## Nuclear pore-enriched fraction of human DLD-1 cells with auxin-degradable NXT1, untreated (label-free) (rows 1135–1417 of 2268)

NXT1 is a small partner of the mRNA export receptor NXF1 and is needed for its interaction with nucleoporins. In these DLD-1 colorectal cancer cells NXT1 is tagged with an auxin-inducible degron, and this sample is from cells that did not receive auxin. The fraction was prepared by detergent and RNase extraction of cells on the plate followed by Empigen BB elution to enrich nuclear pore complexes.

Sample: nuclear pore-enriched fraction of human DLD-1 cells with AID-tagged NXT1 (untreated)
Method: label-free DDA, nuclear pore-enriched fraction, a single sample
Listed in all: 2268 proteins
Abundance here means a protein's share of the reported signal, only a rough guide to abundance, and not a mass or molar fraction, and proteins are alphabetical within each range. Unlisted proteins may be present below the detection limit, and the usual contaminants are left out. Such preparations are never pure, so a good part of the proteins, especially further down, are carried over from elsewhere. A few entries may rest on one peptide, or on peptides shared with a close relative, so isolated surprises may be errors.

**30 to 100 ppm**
Acyl-coenzyme A thioesterase 13 (ACOT13) [Q9NPJ3]: known location: cytoplasm and cytosol; Arf-GAP domain and FG repeat-containing protein 1 (AGFG1) [P52594]: known location: nucleus and cytoplasmic vesicle; RNA demethylase ALKBH5 (ALKBH5) [Q6P6C2]: known location: nucleus; Anillin (ANLN) [Q9NQW6]: known location: nucleus and cytoplasm; DNA dC->dU-editing enzyme APOBEC-3C (APOBEC3C) [Q9NRW3]: known location: nucleus and cytoplasm; Aprataxin (APTX) [Q7Z2E3]: known location: nucleus and nucleoplasm; Rho guanine nucleotide exchange factor 2 (ARHGEF2) [Q92974]: known location: cytoplasm and cytoskeleton; ATP synthase F(1) complex subunit beta, mitochondrial (ATP5F1B) [P06576]: known location: mitochondrion; V-type proton ATPase 116 kDa subunit a 1 (ATP6V0A1) [Q93050]: known location: cytoplasmic vesicle and clathrin-coated vesicle membrane; BRCA2 and CDKN1A-interacting protein (BCCIP) [Q9P287]: known location: nucleus and cytoplasm; B-cell CLL/lymphoma 7 protein family member B (BCL7B) [Q9BQE9]; Ribosome biogenesis protein BOP1 (BOP1) [Q14137]: known location: nucleus and nucleolus; Breast cancer type 1 susceptibility protein (BRCA1) [P38398]: known location: nucleus and chromosome; Ribosome biogenesis protein BRX1 homolog (BRIX1) [Q8TDN6]: known location: nucleus and nucleolus; E3 ubiquitin-protein ligase Hakai (CBLL1) [Q75N03]: known location: nucleus and nucleoplasm; Coiled-coil domain-containing protein 50 (CCDC50) [Q8IVM0]: known location: cytoplasm; CCN family member 1 (CCN1) [O00622]: known location: secreted; T-complex protein 1 subunit theta (CCT8) [P50990]: known location: cytoplasm and cytoskeleton; Cyclin-dependent kinase 9 (CDK9) [P50750]: known location: nucleus and cytoplasm; CCAAT/enhancer-binding protein beta (CEBPB) [P17676]: known location: nucleus and cytoplasm; Cell migration-inducing and hyaluronan-binding protein (CEMIP) [Q8WUJ3]: known location: nucleus and cytoplasm; Major centromere autoantigen B (CENPB) [P07199]: known location: nucleus and chromosome.
Chromatin target of PRMT1 protein (CHTOP) [Q9Y3Y2]: known location: nucleus and nucleolus; Cytoskeleton-associated protein 2 (CKAP2) [Q8WWK9]: known location: cytoplasm and cytoskeleton; Tetranectin (CLEC3B) [P05452]: known location: secreted; Coronin-7 (CORO7) [P57737]: known location: Golgi and cytoplasmic vesicle; Cullin-1 (CUL1) [Q13616]; Cullin-3 (CUL3) [Q13618]: known location: nucleus and Golgi; ATP-dependent RNA helicase DHX33 (DHX33) [Q9H6R0]: known location: nucleus and nucleolus; Exosome complex exonuclease RRP44 (DIS3) [Q9Y2L1]: known location: cytoplasm and nucleus; Eukaryotic translation initiation factor 3 subunit I (EIF3I) [Q13347]: known location: cytoplasm; Eukaryotic translation initiation factor 5A-1 (EIF5A) [P63241]: known location: cytoplasm and nucleus; Elongin-B (ELOB) [Q15370]: known location: nucleus; Endoplasmic reticulum membrane protein complex subunit 7 (EMC7) [Q9NPA0]: known location: endoplasmic reticulum; Alpha-enolase (ENO1) [P06733]: known location: cytoplasm and cell membrane; Epidermal growth factor receptor kinase substrate 8-like protein 2 (EPS8L2) [Q9H6S3]: known location: cytoplasm and cell projection; ESF1 homolog (ESF1) [Q9H501]: known location: nucleus and nucleolus; Formin-binding protein 4 (FNBP4) [Q8N3X1]; pre-rRNA 2'-O-ribose RNA methyltransferase FTSJ3 (FTSJ3) [Q8IY81]: known location: nucleus and nucleolus; Ras GTPase-activating protein-binding protein 1 (G3BP1) [Q13283]: known location: cytoplasm and cytosol; Transcription factor GATA-6 (GATA6) [Q92908]: known location: nucleus; GATA zinc finger domain-containing protein 1 (GATAD1) [Q8WUU5]: known location: nucleus; Glutamine amidotransferase-like class 1 domain-containing protein 1 (GATD1) [Q8NB37]: known location: secreted and early endosome; PDZ domain-containing protein GIPC1 (GIPC1) [O14908]: known location: cytoplasm and membrane.
Glypican-1 (GPC1) [P35052]: known location: cell membrane and endosome; Trifunctional enzyme subunit alpha, mitochondrial (HADHA) [P40939]: known location: mitochondrion; Trifunctional enzyme subunit beta, mitochondrial (HADHB) [P55084]: known location: mitochondrion and endoplasmic reticulum; Hepatoma-derived growth factor-related protein 3 (HDGFL3) [Q9Y3E1]: known location: nucleus; High mobility group protein 20A (HMG20A) [Q9NP66]: known location: nucleus; Hyaluronan mediated motility receptor (HMMR) [O75330]: known location: cell surface and cytoplasm; Heterogeneous nuclear ribonucleoprotein H3 (HNRNPH3) [P31942]: known location: nucleus; Histone PARylation factor 1 (HPF1) [Q9NWY4]: known location: chromosome and nucleus; (3R)-3-hydroxyacyl-CoA dehydrogenase (HSD17B8) [Q92506]: known location: mitochondrion; 60 kDa heat shock protein, mitochondrial (HSPD1) [P10809]: known location: mitochondrion; INO80 complex subunit E (INO80E) [Q8NBZ0]: known location: nucleus; Integrin alpha-V (ITGAV) [P06756]: known location: cell membrane and cell junction; Inositol 1,4,5-trisphosphate-gated calcium channel ITPR3 (ITPR3) [Q14573]: known location: endoplasmic reticulum and cytoplasmic vesicle; KAT8 regulatory NSL complex subunit 1 (KANSL1) [Q7Z3B3]: known location: nucleus and chromosome; Kinesin-like protein KIF20B (KIF20B) [Q96Q89]: known location: nucleus and cytoplasm; Kelch domain-containing protein 4 (KLHDC4) [Q8TBB5]; Laminin subunit beta-3 (LAMB3) [Q13751]: known location: secreted and extracellular space; La-related protein 1 (LARP1) [Q6PKG0]: known location: cytoplasm and cytoplasmic granule; Leucine--tRNA ligase, cytoplasmic (LARS1) [Q9P2J5]: known location: cytoplasm; Delta(14)-sterol reductase LBR (LBR) [Q14739]: known location: nucleus and endoplasmic reticulum; L-lactate dehydrogenase B chain (LDHB) [P07195]: known location: cytoplasm and mitochondrion; Leukocyte receptor cluster member 8 (LENG8) [Q96PV6].
Leucine-rich repeat and calponin homology domain-containing protein 4 (LRCH4) [O75427]: known location: cell membrane; Membrane-associated guanylate kinase, WW and PDZ domain-containing protein 3 (MAGI3) [Q5TCQ9]: known location: cell membrane and cell junction; Mitogen-activated protein kinase kinase kinase kinase 3 (MAP4K3) [Q8IVH8]; Mediator of RNA polymerase II transcription subunit 19 (MED19) [A0JLT2]: known location: nucleus; Mediator of RNA polymerase II transcription subunit 20 (MED20) [Q9H944]: known location: nucleus; Mediator of RNA polymerase II transcription subunit 29 (MED29) [Q9NX70]: known location: nucleus; Mediator of RNA polymerase II transcription subunit 8 (MED8) [Q96G25]: known location: nucleus; Methionine aminopeptidase 2 (METAP2) [P50579]: known location: cytoplasm; Myeloid leukemia factor 2 (MLF2) [Q15773]: known location: cytoplasm and nucleus; Large ribosomal subunit protein uL1m (MRPL1) [Q9BYD6]: known location: mitochondrion; Mucin-13 (MUC13) [Q9H3R2]: known location: cell membrane and apical cell membrane; Mucin-5AC (MUC5AC) [P98088]: known location: secreted; Myoferlin (MYOF) [Q9NZM1]: known location: cell membrane and nucleus; Condensin complex subunit 2 (NCAPH) [Q15003]: known location: nucleus and cytoplasm; Nuclear cap-binding protein subunit 3 (NCBP3) [Q53F19]: known location: nucleus and cytoplasm; Nuclear receptor coactivator 6 (NCOA6) [Q14686]: known location: nucleus; Nucleolar protein 14 (NOP14) [P78316]: known location: nucleus and nucleolus; Nitric oxide synthase-interacting protein (NOSIP) [Q9Y314]: known location: cytoplasm and nucleus; Cleavage and polyadenylation specificity factor subunit 5 (NUDT21) [O43809]: known location: nucleus and cytoplasm; UDP-N-acetylglucosamine--peptide N-acetylglucosaminyltransferase 110 kDa subunit (OGT) [O15294]: known location: nucleus and cytoplasm; Protein kinase C and casein kinase substrate in neurons protein 3 (PACSIN3) [Q9UKS6]: known location: cytoplasm and cell membrane; PAX-interacting protein 1 (PAXIP1) [Q6ZW49]: known location: nucleus and chromosome.
Pericentriolar material 1 protein (PCM1) [Q15154]: known location: cytoplasm and cytoskeleton; Protein disulfide-isomerase A3 (PDIA3) [P30101]: known location: endoplasmic reticulum and melanosome; Proline-, glutamic acid- and leucine-rich protein 1 (PELP1) [Q8IZL8]: known location: nucleus and nucleolus; Pescadillo homolog (PES1) [O00541]: known location: nucleus and nucleolus; Phospholipase B-like 1 (PLBD1) [Q6P4A8]: known location: lysosome; Procollagen-lysine,2-oxoglutarate 5-dioxygenase 1 (PLOD1) [Q02809]: known location: rough endoplasmic reticulum membrane; RNA-binding protein PNO1 (PNO1) [Q9NRX1]: known location: nucleus and nucleolus; DNA-directed RNA polymerase II subunit RPB2 (POLR2B) [P30876]: known location: nucleus; Peptidyl-prolyl cis-trans isomerase F, mitochondrial (PPIF) [P30405]: known location: mitochondrion; Peptidyl-prolyl cis-trans isomerase-like 4 (PPIL4) [Q8WUA2]: known location: nucleus; Nuclear inhibitor of protein phosphatase 1 (PPP1R8) [Q12972]: known location: nucleus and cytoplasm; Peptidylprolyl isomerase domain and WD repeat-containing protein 1 (PPWD1) [Q96BP3]: known location: nucleus; Protein regulator of cytokinesis 1 (PRC1) [O43663]: known location: nucleus and cytoplasm; Pyrroline-5-carboxylate reductase 2 (PYCR2) [Q96C36]: known location: cytoplasm and mitochondrion; Partner of Y14 and mago (PYM1) [Q9BRP8]: known location: cytoplasm and nucleus; Ral GTPase-activating protein subunit beta (RALGAPB) [Q86X10]; RNA-binding protein 12B (RBM12B) [Q8IXT5]; RNA-binding protein 3 (RBM3) [P98179]: known location: nucleus and cytoplasm; Ribosomal oxygenase 2 (RIOX2) [Q8IUF8]: known location: nucleus and nucleolus; mRNA-capping enzyme (RNGTT) [O60942]: known location: nucleus; Large ribosomal subunit protein eL14 (RPL14) [P50914]: known location: cytoplasm; Large ribosomal subunit protein uL15 (RPL27A) [P46776]: known location: cytoplasm.
Large ribosomal subunit protein eL28 (RPL28) [P46779]: known location: cytoplasm; Large ribosomal subunit protein uL30 (RPL7) [P18124]: known location: cytoplasm; Large ribosomal subunit protein uL6 (RPL9) [P32969]: known location: cytoplasm; Small ribosomal subunit protein uS9 (RPS16) [P62249]: known location: cytoplasm and nucleus; Small ribosomal subunit protein eS21 (RPS21) [P63220]: known location: cytoplasm and cytosol; Small ribosomal subunit protein uS12 (RPS23) [P62266]: known location: cytoplasm and cytosol; Small ribosomal subunit protein uS7 (RPS5) [P46782]: known location: cytoplasm and nucleus; Protein transport protein Sec23B (SEC23B) [Q15437]: known location: cytoplasmic vesicle and copii-coated vesicle membrane; SH3 and PX domain-containing protein 2B (SH3PXD2B) [A1X283]: known location: cytoplasm and cell projection; Protein Shroom2 (SHROOM2) [Q13796]: known location: apical cell membrane and cell junction; NAD-dependent protein deacylase sirtuin-6 (SIRT6) [Q8N6T7]: known location: nucleus and chromosome; Amino acid transporter heavy chain SLC3A2 (SLC3A2) [P08195]: known location: apical cell membrane and cell membrane; Sorting nexin-9 (SNX9) [Q9Y5X1]: known location: cytoplasmic vesicle membrane and cell membrane; Transcription factor Sp1 (SP1) [P08047]: known location: nucleus and cytoplasm; Protein SPT2 homolog (SPTY2D1) [Q68D10]: known location: nucleus and nucleolus; Helicase SRCAP (SRCAP) [Q6ZRS2]: known location: nucleus; Signal recognition particle 14 kDa protein (SRP14) [P37108]: known location: cytoplasm; SRSF protein kinase 1 (SRPK1) [Q96SB4]: known location: cytoplasm and nucleus; Serine/arginine-rich splicing factor 2 (SRSF2) [Q01130]: known location: nucleus and nucleoplasm; Transcription initiation factor TFIID subunit 1 (TAF1) [P21675]: known location: nucleus; Transcription initiation factor TFIID subunit 2 (TAF2) [Q6P1X5]: known location: nucleus; Threonine--tRNA ligase 1, cytoplasmic (TARS1) [P26639]: known location: cytoplasm.
Tenascin (TNC) [P24821]: known location: secreted and extracellular space; Tripeptidyl-peptidase 2 (TPP2) [P29144]: known location: cytoplasm and nucleus; Thioredoxin-interacting protein (TXNIP) [Q9H3M7]: known location: cytoplasm and nucleus; Ubiquitin carboxyl-terminal hydrolase isozyme L5 (UCHL5) [Q9Y5K5]: known location: cytoplasm and nucleus; UTP--glucose-1-phosphate uridylyltransferase (UGP2) [Q16851]: known location: cytoplasm; WD repeat-containing protein 48 (WDR48) [Q8TAF3]: known location: nucleus and cytoplasm; 5'-3' exoribonuclease 1 (XRN1) [Q8IZH2]: known location: cytoplasm; Zinc finger and BTB domain-containing protein 7A (ZBTB7A) [O95365]: known location: nucleus; Zinc finger CCCH domain-containing protein 18 (ZC3H18) [Q86VM9]: known location: nucleus; Zinc finger protein 217 (ZNF217) [O75362]: known location: nucleus.

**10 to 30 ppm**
Multidrug resistance-associated protein 1 (ABCC1) [P33527]: known location: cell membrane and basolateral cell membrane; BRCA1-A complex subunit Abraxas 1 (ABRAXAS1) [Q6UWZ7]: known location: nucleus; Peroxisomal acyl-coenzyme A oxidase 1 (ACOX1) [Q15067]: known location: peroxisome; Anaphase-promoting complex subunit 4 (ANAPC4) [Q9UJX5]: known location: nucleus; Ankyrin repeat domain-containing protein 11 (ANKRD11) [Q6UB99]: known location: nucleus; Actin-related protein 2/3 complex subunit 5-like protein (ARPC5L) [Q9BPX5]: known location: cytoplasm and cytoskeleton; Activating transcription factor 7-interacting protein 1 (ATF7IP) [Q6VMQ6]: known location: nucleus; BRISC and BRCA1-A complex member 1 (BABAM1) [Q9NWV8]: known location: cytoplasm and nucleus; BRISC and BRCA1-A complex member 2 (BABAM2) [Q9NXR7]: known location: cytoplasm and nucleus; BPTF-associated chromatin complex component 1 (BACC1) [Q8IXM2]: known location: nucleus; Protein BANP (BANP) [Q8N9N5]: known location: nucleus and cytoplasm; Bromodomain adjacent to zinc finger domain protein 2A (BAZ2A) [Q9UIF9]: known location: nucleus and nucleolus; BEN domain-containing protein 3 (BEND3) [Q5T5X7]: known location: nucleus and nucleolus; BMP-2-inducible protein kinase (BMP2K) [Q9NSY1]: known location: nucleus.
Bromodomain-containing protein 1 (BRD1) [O95696]: known location: nucleus and chromosome; TATA-binding protein-associated factor 172 (BTAF1) [O14981]: known location: nucleus; BUD13 homolog (BUD13) [Q9BRD0]: known location: nucleus; Cell division control protein 42 homolog (CDC42) [P60953]: known location: cell membrane and cytoplasm; Serine/threonine-protein kinase MRCK gamma (CDC42BPG) [Q6DT37]: known location: cytoplasm; CDK5 regulatory subunit-associated protein 2 (CDK5RAP2) [Q96SN8]: known location: cytoplasm and cytoskeleton; Chloride intracellular channel protein 5 (CLIC5) [Q9NZA1]: known location: cytoplasm and cytoskeleton; Protein CMSS1 (CMSS1) [Q9BQ75]; Calponin-2 (CNN2) [Q99439]; Probable serine carboxypeptidase CPVL (CPVL) [Q9H3G5]; Protein crumbs homolog 3 (CRB3) [Q9BUF7]: known location: apical cell membrane and cell junction; Cysteine-rich PDZ-binding protein (CRIPT) [Q9P021]: known location: cytoplasm and synapse; Quinone oxidoreductase-like protein 1 (CRYZL1) [O95825]: known location: early endosome; Citrate synthase, mitochondrial (CS) [O75390]: known location: mitochondrion.
Casein kinase I isoform delta (CSNK1D) [P48730]: known location: cytoplasm and nucleus; Copper homeostasis protein cutC homolog (CUTC) [Q9NTM9]: known location: cytoplasm and nucleus; Pre-mRNA-splicing factor ATP-dependent RNA helicase DHX16 (DHX16) [O60231]: known location: nucleus and nucleoplasm; Protein diaphanous homolog 1 (DIAPH1) [O60610]: known location: cell membrane and cell projection; DnaJ homolog subfamily B member 6 (DNAJB6) [O75190]: known location: cytoplasm and perinuclear region; Cytoplasmic dynein 1 light intermediate chain 1 (DYNC1LI1) [Q9Y6G9]: known location: cytoplasm and chromosome; Peroxisomal bifunctional enzyme (EHHADH) [Q08426]: known location: peroxisome; Eukaryotic translation initiation factor 2D (EIF2D) [P41214]: known location: cytoplasm; Eukaryotic translation initiation factor 3 subunit D (EIF3D) [O15371]: known location: cytoplasm; Eukaryotic initiation factor 4A-I (EIF4A1) [P60842]: known location: cytoplasm and perinuclear region; Elongin-C (ELOC) [Q15369]: known location: nucleus; BRCA2-interacting transcriptional repressor EMSY (EMSY) [Q7Z589]: known location: nucleus; Band 4.1-like protein 5 (EPB41L5) [Q9HCM4]: known location: cytoplasm and cell junction; Epidermal growth factor receptor kinase substrate 8-like protein 3 (EPS8L3) [Q8TE67]: known location: cytoplasm.
Exosome complex component MTR3 (EXOSC6) [Q5RKV6]: known location: cytoplasm and nucleus; Fatty acid synthase (FASN) [P49327]: known location: cytoplasm and melanosome; Formin-like protein 2 (FMNL2) [Q96PY5]: known location: cytoplasm; Golgin subfamily A member 3 (GOLGA3) [Q08378]: known location: cytoplasm and Golgi; General transcription factor IIE subunit 1 (GTF2E1) [P29083]: known location: nucleus; Histone H1.10 (H1-10) [Q92522]: known location: nucleus and chromosome; 2-hydroxyacyl-CoA lyase 1 (HACL1) [Q9UJ83]: known location: peroxisome; Heterogeneous nuclear ribonucleoprotein F (HNRNPF) [P52597]: known location: nucleus and nucleoplasm; Inner centromere protein (INCENP) [Q9NQS7]: known location: nucleus and chromosome; Inhibitor of growth protein 3 (ING3) [Q9NXR8]: known location: nucleus; Integrator complex subunit 3 (INTS3) [Q68E01]: known location: nucleus and cytoplasm; Probable JmjC domain-containing histone demethylation protein 2C (JMJD1C) [Q15652]: known location: nucleus; KAT8 regulatory NSL complex subunit 3 (KANSL3) [Q9P2N6]: known location: nucleus and mitochondrion; BTB/POZ domain-containing protein KCTD18 (KCTD18) [Q6PI47].
DNA/RNA-binding protein KIN17 (KIN) [O60870]: known location: nucleus and cytoplasm; Histone-lysine N-methyltransferase 2A (KMT2A) [Q03164]: known location: nucleus; Histone-lysine N-methyltransferase 2C (KMT2C) [Q8NEZ4]: known location: nucleus; Lysine-rich nucleolar protein 1 (KNOP1) [Q1ED39]: known location: nucleus and nucleolus; Leucine-rich repeat and calponin homology domain-containing protein 1 (LRCH1) [Q9Y2L9]: known location: cytoplasm; Leucine-rich repeat flightless-interacting protein 1 (LRRFIP1) [Q32MZ4]: known location: nucleus and cytoplasm; Protein LSM14 homolog A (LSM14A) [Q8ND56]: known location: cytoplasm and p-body; Putative RNA-binding protein Luc7-like 1 (LUC7L) [Q9NQ29]; Leucine zipper putative tumor suppressor 2 (LZTS2) [Q9BRK4]: known location: cytoplasm and cytoskeleton; Microspherule protein 1 (MCRS1) [Q96EZ8]: known location: nucleus and nucleolus; Mediator of RNA polymerase II transcription subunit 26 (MED26) [O95402]: known location: nucleus; MAX gene-associated protein (MGA) [Q8IWI9]: known location: nucleus; Misshapen-like kinase 1 (MINK1) [Q8N4C8]: known location: cytoplasm and postsynaptic density; Protein ENL (MLLT1) [Q03111]: known location: nucleus.
mRNA turnover protein 4 homolog (MRTO4) [Q9UKD2]: known location: nucleus and nucleolus; Male-specific lethal 1 homolog (MSL1) [Q68DK7]: known location: nucleus and nucleoplasm; Unconventional myosin-Vb (MYO5B) [Q9ULV0]: known location: cytoplasm; Condensin complex subunit 1 (NCAPD2) [Q15021]: known location: nucleus and cytoplasm; Nuclear factor 1 C-type (NFIC) [P08651]: known location: nucleus; Nuclear transcription factor Y subunit gamma (NFYC) [Q13952]: known location: nucleus; Protein Niban 2 (NIBAN2) [Q96TA1]: known location: cytoplasm and cytosol; U3 small nucleolar RNA-associated protein NOL7 (NOL7) [Q9UMY1]: known location: nucleus and nucleolus; COUP transcription factor 2 (NR2F2) [P24468]: known location: nucleus; Non-structural maintenance of chromosomes element 3 homolog (NSMCE3) [Q96MG7]: known location: cytoplasm and nucleus; NTF2-related export protein 1 (NXT1) [Q9UKK6]: known location: nucleus and cytoplasm; Poly(A) polymerase gamma (PAPOLG) [Q9BWT3]: known location: nucleus; PRKC apoptosis WT1 regulator protein (PAWR) [Q96IZ0]: known location: cytoplasm and nucleus; PDZ domain-containing protein 11 (PDZD11) [Q5EBL8]: known location: secreted and cytoplasm.
Profilin-1 (PFN1) [P07737]: known location: cytoplasm and cytoskeleton; Serine/threonine-protein phosphatase PGAM5, mitochondrial (PGAM5) [Q96HS1]: known location: mitochondrion; Polyhomeotic-like protein 1 (PHC1) [P78364]: known location: nucleus; PHD finger protein 14 (PHF14) [O94880]: known location: nucleus and chromosome; PHD and RING finger domain-containing protein 1 (PHRF1) [Q9P1Y6]; Protein O-glucosyltransferase 1 (POGLUT1) [Q8NBL1]: known location: endoplasmic reticulum; DNA-directed RNA polymerase II subunit RPB7 (POLR2G) [P62487]: known location: nucleus; Liprin-beta-1 (PPFIBP1) [Q86W92]: known location: cytoplasm and cell cortex; Serine/threonine-protein phosphatase 2A 65 kDa regulatory subunit A alpha isoform (PPP2R1A) [P30153]: known location: cytoplasm and nucleus; U4/U6 small nuclear ribonucleoprotein Prp31 (PRPF31) [Q8WWY3]: known location: nucleus and cajal body; 26S proteasome non-ATPase regulatory subunit 7 (PSMD7) [P51665]; Tyrosine-protein phosphatase non-receptor type 6 (PTPN6) [P29350]: known location: cytoplasm and nucleus; Sulfhydryl oxidase 1 (QSOX1) [O00391]: known location: Golgi and secreted; RNA-binding protein 10 (RBM10) [P98175]: known location: nucleus.
RNA-binding protein 6 (RBM6) [P78332]: known location: nucleus; REST corepressor 3 (RCOR3) [Q9P2K3]: known location: nucleus; RANBP2-like and GRIP domain-containing protein 5/6 (RGPD5) [Q99666]: known location: cytoplasm; Replication protein A 32 kDa subunit (RPA2) [P15927]: known location: nucleus and pml body; Large ribosomal subunit protein uL16 (RPL10) [P27635]: known location: cytoplasm; Large ribosomal subunit protein eL13 (RPL13) [P26373]: known location: cytoplasm; Ubiquitin-ribosomal protein eS31 fusion protein (RPS27A) [P62979]: known location: cytoplasm and nucleus; Ribosomal RNA-processing protein 7 homolog A (RRP7A) [Q9Y3A4]: known location: nucleus and nucleolus; Serine/Arginine-related protein 53 (RSRC1) [Q96IZ7]: known location: nucleus and cytoplasm; RNA polymerase-associated protein RTF1 homolog (RTF1) [Q92541]: known location: nucleus and nucleoplasm; SAP domain-containing ribonucleoprotein (SARNP) [P82979]: known location: nucleus; Protein transport protein Sec23A (SEC23A) [Q15436]: known location: cytoplasmic vesicle and copii-coated vesicle membrane; Selenoprotein H (SELENOH) [Q8IZQ5]; Sentrin-specific protease 1 (SENP1) [Q9P0U3]: known location: nucleus and cytoplasm.
SAGA-associated factor 29 (SGF29) [Q96ES7]: known location: nucleus; Monocarboxylate transporter 1 (SLC16A1) [P53985]: known location: cell membrane and basolateral cell membrane; Pre-mRNA-splicing factor SLU7 (SLU7) [O95391]: known location: nucleus and cytoplasm; Survival motor neuron protein (SMN1) [Q16637]: known location: nucleus and gem; Beta-1-syntrophin (SNTB1) [Q13884]: known location: cell membrane and sarcolemma; Sorbin and SH3 domain-containing protein 1 (SORBS1) [Q9BX66]: known location: cell junction and adherens junction; Double-stranded RNA-binding protein Staufen homolog 1 (STAU1) [O95793]: known location: cytoplasm and rough endoplasmic reticulum; STING ER exit protein (STEEP1) [Q9H5V9]: known location: cytoplasm and endoplasmic reticulum; Transcription elongation factor SPT4 (SUPT4H1) [P63272]: known location: nucleus; Transcription initiation factor TFIID subunit 8 (TAF8) [Q7Z7C8]: known location: nucleus and cytoplasm; TAR DNA-binding protein 43 (TARDBP) [Q13148]: known location: nucleus and cytoplasm; Transmembrane protein 201 (TMEM201) [Q5SNT2]: known location: nucleus and cytoplasm; Transmembrane protein 43 (TMEM43) [Q9BTV4]: known location: endoplasmic reticulum and nucleus; Tensin-4 (TNS4) [Q8IZW8]: known location: cell junction and focal adhesion.
Taperin (TPRN) [Q4KMQ1]: known location: cell projection and stereocilium; E3 ubiquitin-protein ligase TRIM15 (TRIM15) [Q9C019]: known location: cytoplasm and nucleus; Tripartite motif-containing protein 2 (TRIM2) [Q9C040]: known location: cytoplasm; Tubulin beta-4B chain (TUBB4B) [P68371]: known location: cytoplasm and cytoskeleton; Ubinuclein-2 (UBN2) [Q6ZU65]; Regulator of nonsense transcripts 1 (UPF1) [Q92900]: known location: cytoplasm and p-body; WD repeat-containing protein 11 (WDR11) [Q9BZH6]: known location: cytoplasm and cytoskeleton; WD repeat-containing protein 20 (WDR20) [Q8TBZ3]: known location: cytoplasm and nucleus; GATOR2 complex protein WDR59 (WDR59) [Q6PJI9]: known location: lysosome; tRNA (34-2'-O)-methyltransferase regulator WDR6 (WDR6) [Q9NNW5]: known location: cytoplasm; Telomerase Cajal body protein 1 (WRAP53) [Q9BUR4]: known location: nucleus and cajal body; Y-box-binding protein 1 (YBX1) [P67809]: known location: cytoplasm and nucleus; YEATS domain-containing protein 2 (YEATS2) [Q9ULM3]: known location: nucleus; Transcriptional repressor protein YY1 (YY1) [P25490]: known location: nucleus.
Zinc finger CCHC domain-containing protein 9 (ZCCHC9) [Q8N567]: known location: nucleus and nucleolus.